== Proteome of CD34-enriched bone marrow cells from healthy human donors (1 to 258 of 4920) ==

Bone marrow cells enriched for the surface marker CD34, which marks hematopoietic stem and progenitor cells, were collected from healthy donors and analysed by label-free data-independent mass spectrometry. These samples served as a non-leukemic reference in a large proteogenomic study of acute myeloid leukemia. CD34 enrichment concentrates progenitors, but the isolated cell population still contains some more mature marrow cells.

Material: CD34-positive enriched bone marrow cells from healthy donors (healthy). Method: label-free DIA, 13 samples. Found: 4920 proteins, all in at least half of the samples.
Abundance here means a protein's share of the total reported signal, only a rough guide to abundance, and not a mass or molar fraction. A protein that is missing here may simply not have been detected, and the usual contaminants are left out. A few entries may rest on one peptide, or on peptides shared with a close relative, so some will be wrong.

{"rank": 1, "gene name": "H2AC11/H2AC12/H2AC14", "accession": "P0C0S8", "amount (%)": 4.4, "found in": "13/13"}
{"rank": 2, "gene name": "H2BC12/H2BC12L/H2BC4", "accession": "O60814", "amount (%)": 4, "found in": "13/13"}
{"rank": 3, "gene name": "ACTG1", "accession": "P63261", "amount (%)": 3.6, "found in": "13/13"}
{"rank": 4, "gene name": "H4C1", "accession": "P62805", "amount (%)": 3.5, "found in": "13/13"}
{"rank": 5, "gene name": "H1-4", "accession": "P10412", "amount (%)": 2, "found in": "13/13"}
{"rank": 6, "gene name": "H3C1", "accession": "P68431", "amount (%)": 1.6, "found in": "13/13"}
{"rank": 7, "gene name": "RPS27A", "accession": "P62979", "amount (%)": 0.96, "found in": "13/13"}
{"rank": 8, "gene name": "LYZ", "accession": "P61626", "amount (%)": 0.95, "found in": "13/13"}
{"rank": 9, "gene name": "H1-5", "accession": "P16401", "amount (%)": 0.9, "found in": "13/13"}
{"rank": 10, "gene name": "MPO", "accession": "P05164", "amount (%)": 0.61, "found in": "13/13"}
{"rank": 11, "gene name": "GAPDH", "accession": "P04406", "amount (%)": 0.6, "found in": "13/13"}
{"rank": 12, "gene name": "YWHAB", "accession": "P31946", "amount (%)": 0.47, "found in": "13/13"}
{"rank": 13, "gene name": "H1-1", "accession": "Q02539", "amount (%)": 0.47, "found in": "13/13"}
{"rank": 14, "gene name": "ENO1", "accession": "P06733", "amount (%)": 0.46, "found in": "13/13"}
{"rank": 15, "gene name": "HSP90AB1", "accession": "P08238", "amount (%)": 0.46, "found in": "13/13"}
{"rank": 16, "gene name": "PPIA", "accession": "P62937", "amount (%)": 0.44, "found in": "13/13"}
{"rank": 17, "gene name": "H3-7", "accession": "Q5TEC6", "amount (%)": 0.43, "found in": "13/13"}
{"rank": 18, "gene name": "VIM", "accession": "P08670", "amount (%)": 0.42, "found in": "13/13"}
{"rank": 19, "gene name": "TUBA1B", "accession": "P68363", "amount (%)": 0.41, "found in": "13/13"}
{"rank": 20, "gene name": "TUBB4B", "accession": "P68371", "amount (%)": 0.39, "found in": "13/13"}
{"rank": 21, "gene name": "HNRNPA2B1", "accession": "P22626", "amount (%)": 0.39, "found in": "13/13"}
{"rank": 22, "gene name": "NPM1", "accession": "P06748", "amount (%)": 0.36, "found in": "13/13"}
{"rank": 23, "gene name": "HBA1", "accession": "P69905", "amount (%)": 0.35, "found in": "13/13"}
{"rank": 24, "gene name": "LTF", "accession": "P02788", "amount (%)": 0.34, "found in": "13/13"}
{"rank": 25, "gene name": "CTSG", "accession": "P08311", "amount (%)": 0.34, "found in": "13/13"}
{"rank": 26, "gene name": "CALR", "accession": "P27797", "amount (%)": 0.34, "found in": "13/13"}
{"rank": 27, "gene name": "NCL", "accession": "P19338", "amount (%)": 0.33, "found in": "13/13"}
{"rank": 28, "gene name": "LCP1", "accession": "P13796", "amount (%)": 0.33, "found in": "13/13"}
{"rank": 29, "gene name": "S100A9", "accession": "P06702", "amount (%)": 0.33, "found in": "13/13"}
{"rank": 30, "gene name": "H2AC21", "accession": "Q8IUE6", "amount (%)": 0.3, "found in": "13/13"}
{"rank": 31, "gene name": "ARHGDIB", "accession": "P52566", "amount (%)": 0.29, "found in": "13/13"}
{"rank": 32, "gene name": "PFN1", "accession": "P07737", "amount (%)": 0.29, "found in": "13/13"}
{"rank": 33, "gene name": "PTMA", "accession": "P06454", "amount (%)": 0.28, "found in": "13/13"}
{"rank": 34, "gene name": "CAT", "accession": "P04040", "amount (%)": 0.27, "found in": "13/13"}
{"rank": 35, "gene name": "TPM4", "accession": "P67936", "amount (%)": 0.27, "found in": "13/13"}
{"rank": 36, "gene name": "HNRNPC", "accession": "P07910", "amount (%)": 0.26, "found in": "13/13"}
{"rank": 37, "gene name": "H1-3", "accession": "P16402", "amount (%)": 0.25, "found in": "8/13"}
{"rank": 38, "gene name": "HBB", "accession": "P68871", "amount (%)": 0.25, "found in": "13/13"}
{"rank": 39, "gene name": "TALDO1", "accession": "P37837", "amount (%)": 0.24, "found in": "13/13"}
{"rank": 40, "gene name": "TPM3", "accession": "P06753", "amount (%)": 0.24, "found in": "13/13"}
{"rank": 41, "gene name": "CFL1", "accession": "P23528", "amount (%)": 0.24, "found in": "13/13"}
{"rank": 42, "gene name": "S100A8", "accession": "P05109", "amount (%)": 0.23, "found in": "13/13"}
{"rank": 43, "gene name": "ALDOA", "accession": "P04075", "amount (%)": 0.23, "found in": "13/13"}
{"rank": 44, "gene name": "CALM1", "accession": "P62158", "amount (%)": 0.23, "found in": "13/13"}
{"rank": 45, "gene name": "H2BC11/H2BC21", "accession": "P06899", "amount (%)": 0.23, "found in": "13/13"}
{"rank": 46, "gene name": "ELANE", "accession": "P08246", "amount (%)": 0.23, "found in": "13/13"}
{"rank": 47, "gene name": "HMGN2", "accession": "P05204", "amount (%)": 0.23, "found in": "13/13"}
{"rank": 48, "gene name": "HMGB1", "accession": "P09429", "amount (%)": 0.21, "found in": "13/13"}
{"rank": 49, "gene name": "PRDX1", "accession": "Q06830", "amount (%)": 0.21, "found in": "13/13"}
{"rank": 50, "gene name": "TMSB10", "accession": "P63313", "amount (%)": 0.21, "found in": "13/13"}
{"rank": 51, "gene name": "S100A6", "accession": "P06703", "amount (%)": 0.21, "found in": "13/13"}
{"rank": 52, "gene name": "HSP90AA1", "accession": "P07900", "amount (%)": 0.21, "found in": "13/13"}
{"rank": 53, "gene name": "NNMT", "accession": "P40261", "amount (%)": 0.21, "found in": "9/13"}
{"rank": 54, "gene name": "PPIB", "accession": "P23284", "amount (%)": 0.2, "found in": "13/13"}
{"rank": 55, "gene name": "TXN", "accession": "P10599", "amount (%)": 0.2, "found in": "13/13"}
{"rank": 56, "gene name": "PRTN3", "accession": "P24158", "amount (%)": 0.2, "found in": "13/13"}
{"rank": 57, "gene name": "A2M", "accession": "P01023", "amount (%)": 0.2, "found in": "13/13"}
{"rank": 58, "gene name": "HSPA2", "accession": "P54652", "amount (%)": 0.19, "found in": "13/13"}
{"rank": 59, "gene name": "LMNB1", "accession": "P20700", "amount (%)": 0.19, "found in": "13/13"}
{"rank": 60, "gene name": "HSPD1", "accession": "P10809", "amount (%)": 0.19, "found in": "13/13"}
{"rank": 61, "gene name": "TUBB", "accession": "P07437", "amount (%)": 0.19, "found in": "13/13"}
{"rank": 62, "gene name": "HSP90B1", "accession": "P14625", "amount (%)": 0.17, "found in": "13/13"}
{"rank": 63, "gene name": "RAB28", "accession": "P51157", "amount (%)": 0.17, "found in": "12/13"}
{"rank": 64, "gene name": "HSPA1A/HSPA1B", "accession": "P0DMV8", "amount (%)": 0.17, "found in": "13/13"}
{"rank": 65, "gene name": "HSPA8", "accession": "P11142", "amount (%)": 0.17, "found in": "13/13"}
{"rank": 66, "gene name": "LDHA", "accession": "P00338", "amount (%)": 0.17, "found in": "13/13"}
{"rank": 67, "gene name": "ATP5F1B", "accession": "P06576", "amount (%)": 0.17, "found in": "13/13"}
{"rank": 68, "gene name": "ATP5F1A", "accession": "P25705", "amount (%)": 0.17, "found in": "13/13"}
{"rank": 69, "gene name": "PGK1", "accession": "P00558", "amount (%)": 0.16, "found in": "13/13"}
{"rank": 70, "gene name": "TPI1", "accession": "P60174", "amount (%)": 0.16, "found in": "13/13"}
{"rank": 71, "gene name": "TMOD2", "accession": "Q9NZR1", "amount (%)": 0.16, "found in": "13/13"}
{"rank": 72, "gene name": "TAGLN2", "accession": "P37802", "amount (%)": 0.16, "found in": "13/13"}
{"rank": 73, "gene name": "TUBB2A", "accession": "Q13885", "amount (%)": 0.16, "found in": "13/13"}
{"rank": 74, "gene name": "HSPA5", "accession": "P11021", "amount (%)": 0.16, "found in": "13/13"}
{"rank": 75, "gene name": "ANXA1", "accession": "P04083", "amount (%)": 0.15, "found in": "13/13"}
{"rank": 76, "gene name": "LDHB", "accession": "P07195", "amount (%)": 0.15, "found in": "13/13"}
{"rank": 77, "gene name": "EEF1A1", "accession": "P68104", "amount (%)": 0.15, "found in": "13/13"}
{"rank": 78, "gene name": "MYL6", "accession": "P60660", "amount (%)": 0.15, "found in": "13/13"}
{"rank": 79, "gene name": "YWHAE", "accession": "P62258", "amount (%)": 0.15, "found in": "13/13"}
{"rank": 80, "gene name": "HNRNPK", "accession": "P61978", "amount (%)": 0.15, "found in": "13/13"}
{"rank": 81, "gene name": "MSN", "accession": "P26038", "amount (%)": 0.14, "found in": "13/13"}
{"rank": 82, "gene name": "MDH2", "accession": "P40926", "amount (%)": 0.14, "found in": "13/13"}
{"rank": 83, "gene name": "GSS", "accession": "P48637", "amount (%)": 0.14, "found in": "13/13"}
{"rank": 84, "gene name": "VPS41", "accession": "P49754", "amount (%)": 0.14, "found in": "13/13"}
{"rank": 85, "gene name": "HMGB2", "accession": "P26583", "amount (%)": 0.14, "found in": "13/13"}
{"rank": 86, "gene name": "SH3BGRL3", "accession": "Q9H299", "amount (%)": 0.14, "found in": "13/13"}
{"rank": 87, "gene name": "RPSA", "accession": "P08865", "amount (%)": 0.13, "found in": "13/13"}
{"rank": 88, "gene name": "ANP32A", "accession": "P39687", "amount (%)": 0.13, "found in": "13/13"}
{"rank": 89, "gene name": "PRDX6", "accession": "P30041", "amount (%)": 0.13, "found in": "13/13"}
{"rank": 90, "gene name": "BLTP3A", "accession": "Q6BDS2", "amount (%)": 0.13, "found in": "13/13"}
{"rank": 91, "gene name": "BTBD2", "accession": "Q9BX70", "amount (%)": 0.13, "found in": "13/13"}
{"rank": 92, "gene name": "PDIA3", "accession": "P30101", "amount (%)": 0.13, "found in": "13/13"}
{"rank": 93, "gene name": "HSPA4L", "accession": "O95757", "amount (%)": 0.12, "found in": "13/13"}
{"rank": 94, "gene name": "YWHAZ", "accession": "P63104", "amount (%)": 0.12, "found in": "13/13"}
{"rank": 95, "gene name": "SOD1", "accession": "P00441", "amount (%)": 0.12, "found in": "13/13"}
{"rank": 96, "gene name": "HNRNPD", "accession": "Q14103", "amount (%)": 0.12, "found in": "13/13"}
{"rank": 97, "gene name": "CORO1A", "accession": "P31146", "amount (%)": 0.12, "found in": "13/13"}
{"rank": 98, "gene name": "TKT", "accession": "P29401", "amount (%)": 0.12, "found in": "13/13"}
{"rank": 99, "gene name": "MIF", "accession": "P14174", "amount (%)": 0.12, "found in": "13/13"}
{"rank": 100, "gene name": "FABP5", "accession": "Q01469", "amount (%)": 0.12, "found in": "13/13"}
{"rank": 101, "gene name": "EEF2", "accession": "P13639", "amount (%)": 0.12, "found in": "13/13"}
{"rank": 102, "gene name": "S100A11", "accession": "P31949", "amount (%)": 0.12, "found in": "13/13"}
{"rank": 103, "gene name": "STMN1", "accession": "P16949", "amount (%)": 0.12, "found in": "13/13"}
{"rank": 104, "gene name": "BPY2", "accession": "O14599", "amount (%)": 0.12, "found in": "13/13"}
{"rank": 105, "gene name": "IDH2", "accession": "P48735", "amount (%)": 0.11, "found in": "13/13"}
{"rank": 106, "gene name": "RBMX", "accession": "P38159", "amount (%)": 0.11, "found in": "13/13"}
{"rank": 107, "gene name": "MT-CO2", "accession": "P00403", "amount (%)": 0.11, "found in": "13/13"}
{"rank": 108, "gene name": "RDX", "accession": "P35241", "amount (%)": 0.11, "found in": "13/13"}
{"rank": 109, "gene name": "HNRNPH1", "accession": "P31943", "amount (%)": 0.11, "found in": "13/13"}
{"rank": 110, "gene name": "RPLP2", "accession": "P05387", "amount (%)": 0.11, "found in": "13/13"}
{"rank": 111, "gene name": "ANXA6", "accession": "P08133", "amount (%)": 0.11, "found in": "13/13"}
{"rank": 112, "gene name": "RPL8", "accession": "P62917", "amount (%)": 0.11, "found in": "13/13"}
{"rank": 113, "gene name": "POTEJ", "accession": "P0CG39", "amount (%)": 0.11, "found in": "13/13"}
{"rank": 114, "gene name": "PGD", "accession": "P52209", "amount (%)": 0.1, "found in": "13/13"}
{"rank": 115, "gene name": "PKM", "accession": "P14618", "amount (%)": 0.1, "found in": "13/13"}
{"rank": 116, "gene name": "HNRNPM", "accession": "P52272", "amount (%)": 0.1, "found in": "13/13"}
{"rank": 117, "gene name": "MROH1", "accession": "Q8NDA8", "amount (%)": 0.1, "found in": "8/13"}
{"rank": 118, "gene name": "ITIH2", "accession": "P19823", "amount (%)": 0.1, "found in": "13/13"}
{"rank": 119, "gene name": "RPS26", "accession": "P62854", "amount (%)": 0.1, "found in": "13/13"}
{"rank": 120, "gene name": "DDX39A", "accession": "O00148", "amount (%)": 0.1, "found in": "13/13"}
{"rank": 121, "gene name": "TTF2", "accession": "Q9UNY4", "amount (%)": 0.1, "found in": "13/13"}
{"rank": 122, "gene name": "RPS4Y1", "accession": "P22090", "amount (%)": 0.098, "found in": "13/13"}
{"rank": 123, "gene name": "WDR11", "accession": "Q9BZH6", "amount (%)": 0.097, "found in": "13/13"}
{"rank": 124, "gene name": "ELOA", "accession": "Q14241", "amount (%)": 0.097, "found in": "13/13"}
{"rank": 125, "gene name": "TMA7", "accession": "Q9Y2S6", "amount (%)": 0.096, "found in": "13/13"}
{"rank": 126, "gene name": "VCP", "accession": "P55072", "amount (%)": 0.096, "found in": "13/13"}
{"rank": 127, "gene name": "HSPA9", "accession": "P38646", "amount (%)": 0.096, "found in": "13/13"}
{"rank": 128, "gene name": "HSPE1", "accession": "P61604", "amount (%)": 0.095, "found in": "13/13"}
{"rank": 129, "gene name": "GSTP1", "accession": "P09211", "amount (%)": 0.094, "found in": "13/13"}
{"rank": 130, "gene name": "HMGA1", "accession": "P17096", "amount (%)": 0.094, "found in": "13/13"}
{"rank": 131, "gene name": "TMEM63A", "accession": "O94886", "amount (%)": 0.092, "found in": "13/13"}
{"rank": 132, "gene name": "SET", "accession": "Q01105", "amount (%)": 0.091, "found in": "13/13"}
{"rank": 133, "gene name": "APEX1", "accession": "P27695", "amount (%)": 0.091, "found in": "13/13"}
{"rank": 134, "gene name": "GSN", "accession": "P06396", "amount (%)": 0.091, "found in": "13/13"}
{"rank": 135, "gene name": "RAN", "accession": "P62826", "amount (%)": 0.091, "found in": "13/13"}
{"rank": 136, "gene name": "NONO", "accession": "Q15233", "amount (%)": 0.091, "found in": "13/13"}
{"rank": 137, "gene name": "RPL31", "accession": "P62899", "amount (%)": 0.09, "found in": "13/13"}
{"rank": 138, "gene name": "RPS3", "accession": "P23396", "amount (%)": 0.09, "found in": "13/13"}
{"rank": 139, "gene name": "PDIA6", "accession": "Q15084", "amount (%)": 0.09, "found in": "13/13"}
{"rank": 140, "gene name": "SERPINB1", "accession": "P30740", "amount (%)": 0.09, "found in": "13/13"}
{"rank": 141, "gene name": "SUMO3", "accession": "P55854", "amount (%)": 0.09, "found in": "13/13"}
{"rank": 142, "gene name": "RPS19", "accession": "P39019", "amount (%)": 0.089, "found in": "13/13"}
{"rank": 143, "gene name": "P4HB", "accession": "P07237", "amount (%)": 0.089, "found in": "13/13"}
{"rank": 144, "gene name": "PCBP1", "accession": "Q15365", "amount (%)": 0.089, "found in": "13/13"}
{"rank": 145, "gene name": "RPS14", "accession": "P62263", "amount (%)": 0.089, "found in": "13/13"}
{"rank": 146, "gene name": "FLNA", "accession": "P21333", "amount (%)": 0.089, "found in": "13/13"}
{"rank": 147, "gene name": "NME2", "accession": "P22392", "amount (%)": 0.088, "found in": "13/13"}
{"rank": 148, "gene name": "RPS25", "accession": "P62851", "amount (%)": 0.087, "found in": "13/13"}
{"rank": 149, "gene name": "ANAPC1", "accession": "Q9H1A4", "amount (%)": 0.086, "found in": "13/13"}
{"rank": 150, "gene name": "RPL6", "accession": "Q02878", "amount (%)": 0.086, "found in": "13/13"}
{"rank": 151, "gene name": "TF", "accession": "P02787", "amount (%)": 0.085, "found in": "13/13"}
{"rank": 152, "gene name": "FUS", "accession": "P35637", "amount (%)": 0.085, "found in": "13/13"}
{"rank": 153, "gene name": "MACROH2A1", "accession": "O75367", "amount (%)": 0.084, "found in": "13/13"}
{"rank": 154, "gene name": "S100A4", "accession": "P26447", "amount (%)": 0.084, "found in": "13/13"}
{"rank": 155, "gene name": "RPL17", "accession": "P18621", "amount (%)": 0.082, "found in": "13/13"}
{"rank": 156, "gene name": "ARHGEF11", "accession": "O15085", "amount (%)": 0.082, "found in": "11/13"}
{"rank": 157, "gene name": "RPL18", "accession": "Q07020", "amount (%)": 0.081, "found in": "13/13"}
{"rank": 158, "gene name": "ATP5MC1/ATP5MC3/ATP5MC2", "accession": "P05496", "amount (%)": 0.08, "found in": "13/13"}
{"rank": 159, "gene name": "PRDX3", "accession": "P30048", "amount (%)": 0.08, "found in": "13/13"}
{"rank": 160, "gene name": "RPS13", "accession": "P62277", "amount (%)": 0.08, "found in": "13/13"}
{"rank": 161, "gene name": "RPL7A", "accession": "P62424", "amount (%)": 0.079, "found in": "13/13"}
{"rank": 162, "gene name": "AHSG", "accession": "P02765", "amount (%)": 0.078, "found in": "13/13"}
{"rank": 163, "gene name": "RPLP0", "accession": "P05388", "amount (%)": 0.077, "found in": "13/13"}
{"rank": 164, "gene name": "EFTUD2", "accession": "Q15029", "amount (%)": 0.077, "found in": "13/13"}
{"rank": 165, "gene name": "RACK1", "accession": "P63244", "amount (%)": 0.076, "found in": "13/13"}
{"rank": 166, "gene name": "ANXA5", "accession": "P08758", "amount (%)": 0.075, "found in": "13/13"}
{"rank": 167, "gene name": "SLC25A6", "accession": "P12236", "amount (%)": 0.075, "found in": "13/13"}
{"rank": 168, "gene name": "RAC1", "accession": "P63000", "amount (%)": 0.074, "found in": "13/13"}
{"rank": 169, "gene name": "MTRES1", "accession": "Q9P0P8", "amount (%)": 0.074, "found in": "12/13"}
{"rank": 170, "gene name": "PGK2", "accession": "P07205", "amount (%)": 0.073, "found in": "13/13"}
{"rank": 171, "gene name": "RPL15", "accession": "P61313", "amount (%)": 0.073, "found in": "13/13"}
{"rank": 172, "gene name": "VDAC1", "accession": "P21796", "amount (%)": 0.071, "found in": "13/13"}
{"rank": 173, "gene name": "GPI", "accession": "P06744", "amount (%)": 0.071, "found in": "13/13"}
{"rank": 174, "gene name": "SRSF2", "accession": "Q01130", "amount (%)": 0.071, "found in": "13/13"}
{"rank": 175, "gene name": "CLIC1", "accession": "O00299", "amount (%)": 0.071, "found in": "13/13"}
{"rank": 176, "gene name": "MDH1", "accession": "P40925", "amount (%)": 0.07, "found in": "13/13"}
{"rank": 177, "gene name": "HNRNPL", "accession": "P14866", "amount (%)": 0.07, "found in": "13/13"}
{"rank": 178, "gene name": "RPL22", "accession": "P35268", "amount (%)": 0.07, "found in": "13/13"}
{"rank": 179, "gene name": "BANF1", "accession": "O75531", "amount (%)": 0.069, "found in": "13/13"}
{"rank": 180, "gene name": "RPL19", "accession": "P84098", "amount (%)": 0.069, "found in": "13/13"}
{"rank": 181, "gene name": "RPS27", "accession": "P42677", "amount (%)": 0.068, "found in": "13/13"}
{"rank": 182, "gene name": "RPS20", "accession": "P60866", "amount (%)": 0.068, "found in": "13/13"}
{"rank": 183, "gene name": "PRDX5", "accession": "P30044", "amount (%)": 0.068, "found in": "13/13"}
{"rank": 184, "gene name": "PEBP1", "accession": "P30086", "amount (%)": 0.068, "found in": "13/13"}
{"rank": 185, "gene name": "PAICS", "accession": "P22234", "amount (%)": 0.067, "found in": "13/13"}
{"rank": 186, "gene name": "SRSF6", "accession": "Q13247", "amount (%)": 0.067, "found in": "13/13"}
{"rank": 187, "gene name": "KHSRP", "accession": "Q92945", "amount (%)": 0.067, "found in": "13/13"}
{"rank": 188, "gene name": "RPL14", "accession": "P50914", "amount (%)": 0.066, "found in": "13/13"}
{"rank": 189, "gene name": "RPS3A", "accession": "P61247", "amount (%)": 0.066, "found in": "13/13"}
{"rank": 190, "gene name": "HNRNPA1", "accession": "P09651", "amount (%)": 0.066, "found in": "13/13"}
{"rank": 191, "gene name": "MVP", "accession": "Q14764", "amount (%)": 0.065, "found in": "13/13"}
{"rank": 192, "gene name": "HNRNPU", "accession": "Q00839", "amount (%)": 0.065, "found in": "13/13"}
{"rank": 193, "gene name": "H1-0", "accession": "P07305", "amount (%)": 0.064, "found in": "13/13"}
{"rank": 194, "gene name": "ACTR3", "accession": "P61158", "amount (%)": 0.064, "found in": "13/13"}
{"rank": 195, "gene name": "TRIM28", "accession": "Q13263", "amount (%)": 0.063, "found in": "13/13"}
{"rank": 196, "gene name": "CLTC", "accession": "Q00610", "amount (%)": 0.063, "found in": "13/13"}
{"rank": 197, "gene name": "RAB11B", "accession": "Q15907", "amount (%)": 0.063, "found in": "13/13"}
{"rank": 198, "gene name": "RPL27A", "accession": "P46776", "amount (%)": 0.063, "found in": "13/13"}
{"rank": 199, "gene name": "SAMHD1", "accession": "Q9Y3Z3", "amount (%)": 0.063, "found in": "13/13"}
{"rank": 200, "gene name": "MYL6B", "accession": "P14649", "amount (%)": 0.063, "found in": "13/13"}
{"rank": 201, "gene name": "RPL11", "accession": "P62913", "amount (%)": 0.063, "found in": "13/13"}
{"rank": 202, "gene name": "XRCC6", "accession": "P12956", "amount (%)": 0.063, "found in": "13/13"}
{"rank": 203, "gene name": "MYL12B", "accession": "O14950", "amount (%)": 0.063, "found in": "13/13"}
{"rank": 204, "gene name": "COX5A", "accession": "P20674", "amount (%)": 0.063, "found in": "13/13"}
{"rank": 205, "gene name": "RPL26", "accession": "P61254", "amount (%)": 0.062, "found in": "13/13"}
{"rank": 206, "gene name": "BAZ1B", "accession": "Q9UIG0", "amount (%)": 0.062, "found in": "13/13"}
{"rank": 207, "gene name": "CAP1", "accession": "Q01518", "amount (%)": 0.061, "found in": "13/13"}
{"rank": 208, "gene name": "COX4I1", "accession": "P13073", "amount (%)": 0.061, "found in": "13/13"}
{"rank": 209, "gene name": "ARF3", "accession": "P61204", "amount (%)": 0.061, "found in": "13/13"}
{"rank": 210, "gene name": "ABCB6", "accession": "Q9NP58", "amount (%)": 0.061, "found in": "13/13"}
{"rank": 211, "gene name": "PKLR", "accession": "P30613", "amount (%)": 0.061, "found in": "13/13"}
{"rank": 212, "gene name": "SRSF7", "accession": "Q16629", "amount (%)": 0.061, "found in": "13/13"}
{"rank": 213, "gene name": "RPL35", "accession": "P42766", "amount (%)": 0.061, "found in": "13/13"}
{"rank": 214, "gene name": "RPS9", "accession": "P46781", "amount (%)": 0.06, "found in": "13/13"}
{"rank": 215, "gene name": "EIF5A", "accession": "P63241", "amount (%)": 0.06, "found in": "13/13"}
{"rank": 216, "gene name": "HMGN1", "accession": "P05114", "amount (%)": 0.06, "found in": "13/13"}
{"rank": 217, "gene name": "RPL13", "accession": "P26373", "amount (%)": 0.059, "found in": "13/13"}
{"rank": 218, "gene name": "PSME1", "accession": "Q06323", "amount (%)": 0.059, "found in": "13/13"}
{"rank": 219, "gene name": "RPS10", "accession": "P46783", "amount (%)": 0.059, "found in": "13/13"}
{"rank": 220, "gene name": "FUBP1", "accession": "Q96AE4", "amount (%)": 0.058, "found in": "13/13"}
{"rank": 221, "gene name": "TUFM", "accession": "P49411", "amount (%)": 0.058, "found in": "13/13"}
{"rank": 222, "gene name": "HLA-DRB1", "accession": "P01911", "amount (%)": 0.058, "found in": "13/13"}
{"rank": 223, "gene name": "CAPZA1", "accession": "P52907", "amount (%)": 0.058, "found in": "13/13"}
{"rank": 224, "gene name": "SRSF3", "accession": "P84103", "amount (%)": 0.057, "found in": "13/13"}
{"rank": 225, "gene name": "SNRPGP15/SNRPG", "accession": "A8MWD9", "amount (%)": 0.057, "found in": "13/13"}
{"rank": 226, "gene name": "SPTBN2", "accession": "O15020", "amount (%)": 0.057, "found in": "13/13"}
{"rank": 227, "gene name": "GSTO1", "accession": "P78417", "amount (%)": 0.057, "found in": "13/13"}
{"rank": 228, "gene name": "APOC3", "accession": "P02656", "amount (%)": 0.057, "found in": "13/13"}
{"rank": 229, "gene name": "EEF1D", "accession": "P29692", "amount (%)": 0.056, "found in": "13/13"}
{"rank": 230, "gene name": "COX7A2", "accession": "P14406", "amount (%)": 0.056, "found in": "13/13"}
{"rank": 231, "gene name": "TTC3", "accession": "P53804", "amount (%)": 0.056, "found in": "13/13"}
{"rank": 232, "gene name": "TRIOBP", "accession": "Q9H2D6", "amount (%)": 0.056, "found in": "13/13"}
{"rank": 233, "gene name": "TLN1", "accession": "Q9Y490", "amount (%)": 0.056, "found in": "13/13"}
{"rank": 234, "gene name": "ANXA2", "accession": "P07355", "amount (%)": 0.055, "found in": "13/13"}
{"rank": 235, "gene name": "SERBP1", "accession": "Q8NC51", "amount (%)": 0.055, "found in": "13/13"}
{"rank": 236, "gene name": "RPS12", "accession": "P25398", "amount (%)": 0.054, "found in": "13/13"}
{"rank": 237, "gene name": "YWHAG", "accession": "P61981", "amount (%)": 0.054, "found in": "13/13"}
{"rank": 238, "gene name": "ANP32B", "accession": "Q92688", "amount (%)": 0.054, "found in": "13/13"}
{"rank": 239, "gene name": "AFP", "accession": "P02771", "amount (%)": 0.053, "found in": "13/13"}
{"rank": 240, "gene name": "SFPQ", "accession": "P23246", "amount (%)": 0.053, "found in": "13/13"}
{"rank": 241, "gene name": "LGALS1", "accession": "P09382", "amount (%)": 0.053, "found in": "13/13"}
{"rank": 242, "gene name": "HNRNPDL", "accession": "O14979", "amount (%)": 0.053, "found in": "13/13"}
{"rank": 243, "gene name": "COTL1", "accession": "Q14019", "amount (%)": 0.053, "found in": "13/13"}
{"rank": 244, "gene name": "DHX9", "accession": "Q08211", "amount (%)": 0.053, "found in": "13/13"}
{"rank": 245, "gene name": "LAMP2", "accession": "P13473", "amount (%)": 0.052, "found in": "13/13"}
{"rank": 246, "gene name": "RPL4", "accession": "P36578", "amount (%)": 0.052, "found in": "13/13"}
{"rank": 247, "gene name": "H3-3A", "accession": "P84243", "amount (%)": 0.052, "found in": "12/13"}
{"rank": 248, "gene name": "SUB1", "accession": "P53999", "amount (%)": 0.052, "found in": "13/13"}
{"rank": 249, "gene name": "COX6B1", "accession": "P14854", "amount (%)": 0.052, "found in": "13/13"}
{"rank": 250, "gene name": "RPL32", "accession": "P62910", "amount (%)": 0.052, "found in": "13/13"}
{"rank": 251, "gene name": "RHOA", "accession": "P61586", "amount (%)": 0.052, "found in": "13/13"}
{"rank": 252, "gene name": "HNRNPA3", "accession": "P51991", "amount (%)": 0.052, "found in": "13/13"}
{"rank": 253, "gene name": "PRDX2", "accession": "P32119", "amount (%)": 0.051, "found in": "13/13"}
{"rank": 254, "gene name": "RPS18", "accession": "P62269", "amount (%)": 0.051, "found in": "13/13"}
{"rank": 255, "gene name": "SPN", "accession": "P16150", "amount (%)": 0.051, "found in": "13/13"}
{"rank": 256, "gene name": "TSPO", "accession": "P30536", "amount (%)": 0.051, "found in": "13/13"}
{"rank": 257, "gene name": "B2M", "accession": "P61769", "amount (%)": 0.051, "found in": "13/13"}
{"rank": 258, "gene name": "FKBP1A", "accession": "P62942", "amount (%)": 0.05, "found in": "13/13"}

Histones and actins dominate the top of the list, followed by abundant housekeeping proteins such as tubulins and the glycolytic enzymes GAPDH and ENO1, as expected for proliferating nucleated cells. Neutrophil proteins such as myeloperoxidase, cathepsin G, lysozyme, lactotransferrin and S100A8/A9 also rank highly, which suggests carryover of myeloid cells at later stages of maturation into the enriched fraction. Hemoglobin chains point to some red-cell or blood contamination.